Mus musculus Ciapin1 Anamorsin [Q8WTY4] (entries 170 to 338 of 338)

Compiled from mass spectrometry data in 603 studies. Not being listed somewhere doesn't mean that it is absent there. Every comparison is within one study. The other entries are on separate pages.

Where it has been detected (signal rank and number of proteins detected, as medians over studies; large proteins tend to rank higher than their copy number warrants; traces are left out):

hippocampus; rank 2100 of 4500 (33 studies, middle half 1800 to 2600)
adipose tissue; rank 2600 of 6500 (1 study)
primary hepatocytes; rank 2300 of 4900 (2 studies, 2000 to 2500)
sciatic nerve; rank 2400 of 5500 (6 studies, 1200 to 3400)
brain endothelial cells; rank 2600 of 6400 (2 studies, 2200 to 3000)
IMG microglial cells; rank 2900 of 7700 (2 studies, 2300 to 3400)
primary myoblasts; rank 2300 of 5000 (2 studies, 2300 to 2400)
bone marrow neutrophils; rank 2000 of 3800 (2 studies, 1300 to 2800)
Hoxb8-derived neutrophils; rank 2100 of 3900 (1 study)
bone marrow monocytes; rank 2100 of 4100 (1 study)
skeletal muscle; rank 2000 of 3700 (10 studies, middle half 1700 to 2400)
naive CD4+ T cells; rank 1800 of 3100 (1 study)
pancreatic cancer organoids; rank 2400 of 5100 (1 study)
cortical astrocytes; rank 2700 of 6500 (1 study)
kidney medullary cells; rank 2200 of 4200 (1 study)
gastrocnemius muscle; rank 2300 of 4700 (2 studies, 2200 to 2400)
right atrium; rank 2500 of 5500 (2 studies, 1500 to 3500)
Pfa1 embryonic fibroblasts; rank 1800 of 2800 (1 study)
podocytes; rank 2900 of 7400 (1 study)
corpus callosum; rank 2500 of 5100 (2 studies, 2300 to 2600)
kidney tubules; rank 2700 of 6100 (2 studies, 2600 to 2800)
4-cell embryo; rank 2100 of 3600 (2 studies, 930 to 3200)
preMegE bone marrow progenitors; rank 2300 of 4200 (1 study)
muscle; rank 2100 of 3500 (2 studies, 1900 to 2200)
bone marrow-derived macrophages; rank 2700 of 6200 (8 studies, middle half 2600 to 3100)
T-cell blasts; rank 2300 of 4100 (1 study)
cultured microglia; rank 3000 of 7000 (1 study)
kidney; rank 2600 of 5500 (20 studies, middle half 2200 to 3100)
bone marrow inflammatory monocytes; rank 2900 of 6700 (1 study)
osteoclasts; rank 2100 of 3400 (1 study)
visceral adipose tissue; rank 3400 of 8700 (1 study)
Th17 cells; rank 2500 of 4600 (2 studies, 960 to 4000)
intestinal organoids; rank 2500 of 4600 (3 studies, 1700 to 3000)
ovary; rank 3000 of 6900 (2 studies, 2800 to 3200)
calvaria; rank 2500 of 4600 (1 study)
glomerulus; rank 2700 of 5100 (4 studies, 2300 to 3100)
late 1-cell embryo; rank 2700 of 5200 (2 studies, 1900 to 3500)
spinal cord macrophages; rank 3400 of 8400 (1 study)
glomeruli; rank 3700 of 9700 (1 study)
immortalized macrophages; rank 2700 of 4900 (1 study)
microglia; rank 3100 of 6500 (6 studies, 2200 to 4900)
aorta; rank 2500 of 4200 (2 studies, 2200 to 2700)
colon epithelial cells; rank 2900 of 5800 (4 studies, 930 to 4400)
spleen B cells; rank 3000 of 5900 (2 studies, 2800 to 3200)
mIMCD-3 cells; rank 2800 of 5100 (2 studies, 2400 to 3200)
hippocampal neurons; rank 3400 of 7300 (2 studies, 2500 to 4200)
subcutaneous adipose tissue; rank 3700 of 8700 (1 study)
Paneth cells (Mus musculus with Salmonella enterica); rank 2700 of 4600 (1 study)
B cells; rank 3100 of 6000 (3 studies, 2300 to 3500)
gastric epithelial cells; rank 2600 of 4400 (1 study)
skin fibroblasts; rank 2900 of 5400 (1 study)
lung fibroblasts; rank 3300 of 7100 (1 study)
thymus; rank 3600 of 7800 (3 studies, 1800 to 3700)
primary neurons; rank 3900 of 9200 (1 study)
fetal liver HSPCs; rank 2500 of 3800 (1 study)
small intestine epithelium; rank 2800 of 4900 (1 study)
Paneth cells; rank 2800 of 4600 (1 study)
pancreatic epithelial cells; rank 3000 of 5400 (1 study)
BMA3.1A7 cells; rank 3100 of 5500 (1 study)
KP-1 cells; rank 2500 of 3600 (1 study)
induced regulatory T cells; rank 2600 of 3800 (1 study)
macrophages; rank 3100 of 5500 (2 studies, 2700 to 3500)
epididymal white adipose tissue; rank 3200 of 5500 (4 studies, 1500 to 3900)
proximal colon; rank 3300 of 5900 (1 study)
distal colon; rank 3300 of 6000 (1 study)
cortical GFP-negative cells; rank 3000 of 4700 (1 study)
cecum; rank 2800 of 4200 (1 study)
subcutaneous white adipose tissue; rank 3700 of 7100 (2 studies, 3000 to 4400)
kidney glomerulus; rank 4200 of 8800 (1 study)
MIN6 cells; rank 4200 of 8300 (1 study)
gonadal white adipocytes; rank 4100 of 7600 (1 study)
peritoneal macrophages; rank 3800 of 6800 (1 study)
activated CD4+ T cells; rank 3300 of 4800 (1 study)
γδT17 cells; rank 3700 of 6100 (1 study)
paw skin; rank 4100 of 6900 (2 studies, 3400 to 4700)
ileum; rank 3800 of 6100 (1 study)
liver sinusoidal endothelial cells; rank 4000 of 6500 (1 study)
stomach; rank 4400 of 7700 (3 studies, 2800 to 4500)
ML-1 cells; rank 4300 of 7000 (1 study)
astrocytes; rank 4200 of 6800 (2 studies, 3800 to 4700)
mini-oocytes; rank 4000 of 6000 (1 study)
splenic red pulp macrophages; rank 4100 of 6400 (1 study)
mammary xenograft tumor (Homo sapiens with Mus musculus); rank 4900 of 8100 (1 study)
hippocampal graft (Homo sapiens with Mus musculus); rank 4800 of 7600 (1 study)

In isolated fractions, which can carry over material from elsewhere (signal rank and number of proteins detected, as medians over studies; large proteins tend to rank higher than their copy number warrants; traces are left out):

embryonic stem cells, nucleus; rank 470 of 4200 (1 study)
cortical neuron neurites, neurites; rank 680 of 4500 (1 study)
C2C12 cells, cytoplasm; rank 860 of 6900 (1 study)
embryonic stem cells, cytosol; rank 630 of 3300 (1 study)
MH-S cells, extracellular vesicles; rank 870 of 4300 (1 study)
kidney, nuclear extract; rank 1200 of 7200 (1 study)
cortical neuron soma, soma; rank 1100 of 5800 (1 study)
bone marrow, cytoplasm; rank 1400 of 7300 (1 study)
embryonic stem cells, chromatin; rank 960 of 3500 (3 studies, 740 to 1200)
cerebral cortex, cytosol; rank 1700 of 8200 (1 study)
epiblast stem cells, chromatin; rank 1200 of 4000 (1 study)
early differentiated embryonic stem cells, chromatin; rank 1200 of 4200 (1 study)
hippocampus, cytosol; rank 1700 of 7800 (1 study)

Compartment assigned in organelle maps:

cytosol; RAW264.7 cells
cytoplasm; liver

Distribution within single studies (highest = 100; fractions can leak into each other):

left ventricle 100, right ventricle 93, left atrium 59, right atrium 50
BV-2 cells 100, cultured microglia 44, microglia 39
kidney 100, heart 98, liver 80, brain 70, down to subcutaneous white adipose tissue 31
fractions of neural stem cells: cytosol 100, whole 46, nucleus 4
fractions of 4T1 cells: motile vesicles 100, large extracellular vesicles 97, blebbisomes 83, 2800 g pellet 77, down to small extracellular vesicles 45

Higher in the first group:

LPS + IL-4 stimulation vs naive [primary B cells from mouse lymph nodes, activated in culture]: 3.5-fold (n=3)
activated vs naive [primary B cells from mouse lymph nodes]: 1.8-fold (n=3)
LPS and IL-4 (24 h) vs naive [CD19+ B cells sorted from lymph nodes of adult C57BL/6 mice]: 1.9-fold (n=3)
anti-CD40 (40 h) vs naive [B cells purified from lymph nodes of adult C57BL/6 mice]: 1.6-fold (n=3)
anti-CD40 + IL-4 (40 h) vs naive [B cells purified from lymph nodes of adult C57BL/6 mice]: 2.4-fold (n=3)
anti-IgM (40 h) vs naive [B cells purified from lymph nodes of adult C57BL/6 mice]: 2.4-fold (n=3)
anti-IgM + anti-CD40 (40 h) vs naive [B cells purified from lymph nodes of adult C57BL/6 mice]: 2.4-fold (n=3); this study has 2 more such comparisons
Igf2 GGCT motif deletion vs wild type [C2C12 mouse myoblast cell lysates]: 1.7-fold
CD3/CD28 stimulation for 48 h vs not stimulated, Foxk1 knockout [CD8+ T cells from wild-type mice]: 1.8-fold (n=4)
DSS colitis day 80 vs healthy [decellularized extracellular matrix of colon from mice]: quantified only in DSS day 80 (n=5)
day 3 vs day 0 of reprogramming, CYLD-deficient [mouse embryonic fibroblasts and early iPSC colonies during reprogramming with Yamanaka factors]: 1.7-fold (n=3)
NOD vs B6 strain background [mouse embryonic stem cell lines cultured in 2i medium without feeders]: 1.6-fold (n=9)
8 weeks high-fat diet vs 8 weeks regular chow [epididymal visceral white adipose tissue of mice]: quantified only in HFD 8 wk (n=5)
4 weeks high-fat diet then 4 weeks chow vs 8 weeks regular chow [epididymal visceral white adipose tissue of mice]: quantified only in HFD then chow (n=5)
4 weeks vs 1 week of age [liver of C57BL/6J mice]: 1.7-fold (n=10)
hepatocyte Tsc1 knockout with RagA GTP vs wild type [livers of adult female mice after 24 h fasting]: 1.4-fold (n=4)
liver-specific Lonp1 knockout vs wild type [liver of mice]: 2.2-fold (n=3)
cold (5 °C) vs thermoneutral (30 °C), 3 weeks [liver of male C57BL/6J mice]: 1.6-fold (n=8)
hepatocyte-specific Atg7 knockout vs control [cytoplasmic fraction of livers from 3-month-old C57BL/6 mice]: 3.4-fold
hepatocyte Atg7 knockout with p62 S351A vs control [cytoplasmic fraction of livers from 3-month-old C57BL/6 mice]: 2.3-fold
Ndufs4 knockout vs non-targeting control [allograft tumors of mouse melanoma cells grown in C57BL/6 mice]: 2.4-fold (n=4)
24 h activation with anti-CD3/CD28 vs resting, young mice [naive CD4+ T cells purified from spleens of mice]: 2-fold (n=3)
valinomycin vs vehicle [mouse NIH-3T3 fibroblasts]: 1.8-fold (n=3)
cold (5 °C) vs thermoneutral (30 °C), 3 weeks [subcutaneous white adipose tissue of male C57BL/6J mice]: 2.6-fold (n=5)
5% protein vs 20% protein diet, both high-carbohydrate, wild type [white adipose tissue of mice]: 3-fold (n=4)

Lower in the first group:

quizartinib (24 h) vs untreated [mouse Ba/F3 cells expressing FLT3-ITD with the insertion in the juxtamembrane domain]: 1.6-fold (n=4)
Ant2 knockout vs wild type [CD8 T cells from spleen of mice]: quantified only in Wild type (n=5)
wild-type C. rodentium-attached cells (6 dpi) vs uninfected [EpCAM+ colonic epithelial cells sorted from distal colon of C57BL/6 mice]: 1.6-fold (n=3)
CRM12 C. rodentium-attached cells (6 dpi) vs uninfected [EpCAM+ colonic epithelial cells sorted from distal colon of C57BL/6 mice]: 1.5-fold (n=3)
C. rodentium-attached vs non-attached cells, wild-type infection at 6 dpi [EpCAM+ colonic epithelial cells sorted from distal colon of C57BL/6 mice]: 1.6-fold (n=3)
ZNG1 mutant vs wild type, both with Beng50 [cultured mouse cells with mutant ZNG1 vs cultured mouse cells with wild-type ZNG1]: 1.7-fold (n=4)
serum/LIF steady state vs 2iL ground state [mouse E14Tg2a embryonic stem cells]: 1.6-fold (n=3)
120 h vs 0 h [mouse embryonic stem cell-derived gastruloids]: 1.7-fold (n=3)
day 4 neutrophils vs day 0 progenitors, control cells [neutrophils differentiated from mouse Hoxb8 cells for 4 days vs mouse Hoxb8 cell-derived progenitors, before differentiation]: 1.8-fold (n=3)
osmotic stress (sucrose 450 mosm/L, 24 h) vs control medium, both Bpgm knockdown [mouse embryonic fibroblast (MEF) cells]: 1.6-fold (n=5)
valinomycin with oleic acid vs valinomycin alone [mouse NIH-3T3 fibroblasts]: 1.9-fold (n=3)
24 h 2D culture of primary hepatocytes vs whole liver [primary hepatocytes isolated from liver of adult male C57BL/6NTac mice and 2D-cultured vs liver of adult male C57BL/6NTac mice]: 5.4-fold (n=8)
human aromatase overexpression (AROM+) vs wild type [testis of 11-month-old male mice]: 2.1-fold (n=3)

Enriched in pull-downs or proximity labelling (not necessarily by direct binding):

TH-Cre;Rosa26-TurboID biotinylated-protein pull-down vs wild-type without TurboID [streptavidin pull-downs from brainstem of adult mice]: 2-fold (n=3)
MECP2 BioID pull-down vs luciferase BioID control [BioID streptavidin pull-downs from cultured mouse cortical neurons]: 2.1-fold (n=3)
SNCA BioID pull-down vs luciferase BioID control [BioID streptavidin pull-downs from cultured mouse cortical neurons]: 2.4-fold (n=3)
APEX2-CDK3 proximity labeling vs control AAV [biotin-phenol proximity-labeled streptavidin pull-downs from AAV-infected primary mouse cortical neurons]: 3.3-fold (n=3)
Advillin-Cre TurboID vs Cre-negative control, both given biotin water [streptavidin pull-downs from L3-L5 dorsal root ganglia of adult mice fed biotin water]: 5.4-fold (n=8)
TMEM192-3xHA anti-HA LysoIP vs untagged background, cells expressing human APOE4 [anti-HA lysosome immunoprecipitates from mouse Neuro-2a neuroblastoma cells]: 8.4-fold (n=3)
Advillin-Cre TurboID vs Cre-negative control, both given biotin water [streptavidin pull-downs from plantar paw skin of adult mice fed biotin water]: 3.1-fold (n=9)
APEX2 labeling vs APEX2-negative control [streptavidin pull-downs from striatum of adult mice with APEX2 expressed in dopaminergic neurons]: 9.8-fold (n=4)

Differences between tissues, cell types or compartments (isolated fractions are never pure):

MoVes vs small EVs [extracellular vesicles from mouse 4T1 breast cancer cells]: 2.4-fold higher (n=3)
brain capillary fraction vs whole brain lysate [Mus musculus]: 5.4-fold lower (n=4)
isolated brain endothelial cells vs full brain tissue [Mus musculus]: 2.5-fold lower (n=4)
dorsal spinal cord vs dorsal root ganglia [Mus musculus]: 1.7-fold higher (n=6)
nuclear extract vs cytosolic fraction [fractions of E14 mouse embryonic stem cells]: 5.3-fold lower (n=2)
BFP-positive vs reporter-negative cells [FACS-sorted cells from mouse embryonic stem cell-derived gastruloids]: 1.6-fold higher (n=3)
kidney vs liver, ZT4 [Mus musculus nuclear extract]: 3.6-fold higher (n=3)
kidney vs liver, ZT7 [Mus musculus nuclear extract]: 2.9-fold higher (n=3)
left atrium vs left ventricle [heart tissue of mice]: 1.7-fold lower (n=3)
liver vs brain [Mus musculus]: 1.5-fold lower (n=2)
nucleus vs whole cell input [mouse neural stem cells]: 10-fold lower (n=4)
nucleus vs cytosol [mouse neural stem cells]: 23-fold lower (n=4)
right atrium vs right ventricle [heart tissue of mice]: 1.9-fold lower (n=3)
tendon vs central muscle [soleus muscle of mice, dissected into parts]: 3.4-fold lower (n=4)
tendon vs muscle-tendon junction [soleus muscle of mice, dissected into parts]: 3.8-fold lower (n=4)
thymus vs spleen [Mus musculus]: 1.6-fold higher (n=3)

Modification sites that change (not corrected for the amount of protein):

S183 phosphorylation (Q8WTY4): JAK2 V617F vs wild-type JAK2, both untreated [mouse Ba/F3 pro-B cells expressing JAK2]: quantified only in WT untreated (n=4)
S269 phosphorylation (Q8WTY4): chronic insulin vs untreated, both insulin-stimulated [mouse 3T3-L1 adipocytes differentiated in culture]: 1.6-fold higher (n=4)
Y275 phosphotyrosine (Q8WTY4): Fgfr2 lacking exon 18 vs full-length Fgfr2 [mouse NMuMG mammary epithelial cells stably expressing the indicated construct]: 2.2-fold higher (n=3)